## Interaction partners of GFP-tagged KDM2B lacking the PHD domain versus full-length KDM2B in human K562 nuclear extracts

KDM2B carries a PHD zinc finger alongside its CxxC, JmjC, F-box and leucine-rich repeat domains. K562 leukemia cells stably expressed GFP-tagged full-length KDM2B or a version lacking the PHD domain, and anti-GFP pull-downs from nuclear extracts were compared. PHD fingers often read histone modifications.

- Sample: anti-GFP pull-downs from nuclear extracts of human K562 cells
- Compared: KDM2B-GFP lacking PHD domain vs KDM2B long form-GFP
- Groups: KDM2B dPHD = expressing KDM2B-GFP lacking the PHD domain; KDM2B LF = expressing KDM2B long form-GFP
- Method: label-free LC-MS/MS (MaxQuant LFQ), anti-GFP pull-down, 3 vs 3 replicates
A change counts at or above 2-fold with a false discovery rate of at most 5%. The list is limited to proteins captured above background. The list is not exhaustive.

Of 390 proteins tested, 19 were higher and 19 lower in “KDM2B dPHD” than in “KDM2B LF”.

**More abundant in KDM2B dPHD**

| symbol | accession | protein | fold change | replicates agreeing |
| --- | --- | --- | --- | --- |
| SRRT | Q9BXP5 | Serrate RNA effector molecule homolog | 5-fold | 3/3 |
| NCBP1 | Q09161 | Nuclear cap-binding protein subunit 1 | 3.5-fold | 3/3 |
| THOC1 | Q96FV9 | THO complex subunit 1 | 3.3-fold | 3/3 |
| THOC2 | Q8NI27 | THO complex subunit 2 | 3-fold | 3/3 |
| LEO1 | Q8WVC0 | RNA polymerase-associated protein LEO1 | 3-fold | 3/3 |
| PAF1 | Q8N7H5 | RNA polymerase II-associated factor 1 homolog | 3-fold | 3/3 |
| SUPT16H | Q9Y5B9 | FACT complex subunit SPT16 | 2.8-fold | 3/3 |
| CTR9 | Q6PD62 | RNA polymerase-associated protein CTR9 homolog | 2.7-fold | 3/3 |
| PABPN1 | Q86U42 | Polyadenylate-binding protein 2 | 2.6-fold | 3/3 |
| XRCC5 | P13010 | X-ray repair cross-complementing protein 5 | 2.5-fold | 3/3 |
| SSRP1 | Q08945 | FACT complex subunit SSRP1 | 2.5-fold | 3/3 |
| CDC73 | Q6P1J9 | Parafibromin | 2.4-fold | 3/3 |
| XPC | Q01831 | DNA repair protein complementing XP-C cells | 2.4-fold | 3/3 |
| HNRNPA3 | P51991 | Heterogeneous nuclear ribonucleoprotein A3 | 2.3-fold | 3/3 |
| ALYREF | Q86V81 | THO complex subunit 4 | 2.3-fold | 3/3 |
| XRCC6 | P12956 | X-ray repair cross-complementing protein 6 | 2.3-fold | 3/3 |
| ZCCHC8 | Q6NZY4 | Zinc finger CCHC domain-containing protein 8 | 2.2-fold | 3/3 |
| HNRNPU | Q00839 | Heterogeneous nuclear ribonucleoprotein U | 2.2-fold | 3/3 |
| HNRNPA2B1 | P22626 | Heterogeneous nuclear ribonucleoproteins A2/B1 | 2.1-fold | 3/3 |

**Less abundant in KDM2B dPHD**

| symbol | accession | name | fold change | replicates agreeing |
| --- | --- | --- | --- | --- |
| BRPF1 | P55201 | Peregrin | 32-fold | 2/2 |
| TNRC18 | O15417 | Trinucleotide repeat-containing gene 18 protein | 4.2-fold | 3/3 |
| WDR75 | Q8IWA0 | WD repeat-containing protein 75 | 3.5-fold | 3/3 |
| TCOF1 | Q13428 | Treacle protein | 3-fold | 3/3 |
| MED1 | Q15648 | Mediator of RNA polymerase II transcription subunit 1 | 2.9-fold | 3/3 |
| HEATR1 | Q9H583 | HEAT repeat-containing protein 1 | 2.9-fold | 3/3 |
| NOL11 | Q9H8H0 | Nucleolar protein 11 | 2.6-fold | 3/3 |
| WDR43 | Q15061 | WD repeat-containing protein 43 | 2.4-fold | 3/3 |
| UTP4 | Q969X6 | U3 small nucleolar RNA-associated protein 4 homolog | 2.3-fold | 3/3 |
| NAT10 | Q9H0A0 | RNA cytidine acetyltransferase | 2.3-fold | 3/3 |
| TXNRD1 | Q16881 | Thioredoxin reductase 1, cytoplasmic | 2.2-fold | 3/3 |
| UTP15 | Q8TED0 | U3 small nucleolar RNA-associated protein 15 homolog | 2.1-fold | 3/3 |
| TRIM27 | P14373 | Zinc finger protein RFP | 2.1-fold | 3/3 |
| VIM | P08670 | Vimentin | 2-fold | 3/3 |

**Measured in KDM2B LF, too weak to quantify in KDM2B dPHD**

| symbol | protein id | protein name | replicates detected |
| --- | --- | --- | --- |
| POLR1A | O95602 | DNA-directed RNA polymerase I subunit RPA1 | 3/3 |
| ACTB/ACTG1 | P60709 | Actin, cytoplasmic 1 | 3/3 |
| SPOUT1 | Q5T280 | 28S rRNA (uridine-N(3))-methyltransferase | 3/3 |
| POLR1B | Q9H9Y6 | DNA-directed RNA polymerase I subunit RPA2 | 3/3 |
| ZFP91 | Q96JP5 | E3 ubiquitin-protein ligase ZFP91 | 3/3 |

Removing the PHD domain strongly reduced co-purification of the bromodomain–PHD protein BRPF1. Transcription-elongation and mRNA export factors (the PAF1 complex, THO complex, FACT) and the Ku proteins XRCC5/XRCC6 were modestly higher. The PRC1.1 core subunits do not appear among the larger changes, while TRIM27 fell about two-fold.